## COL3A1 – Collagen type III alpha 1 chain, Felis catus

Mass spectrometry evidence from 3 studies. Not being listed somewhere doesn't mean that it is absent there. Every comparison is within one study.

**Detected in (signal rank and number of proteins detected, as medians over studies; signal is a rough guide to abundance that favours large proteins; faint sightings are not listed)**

- connective tissue | no. 3 of 1800 (1 study)
- adipose tissue | no. 62 of 350 (1 study)
- blood serum | no. 400 of 1600 (1 study)
- heart | no. 290 of 530 (1 study)
- skeletal muscle | no. 570 of 2100 (1 study)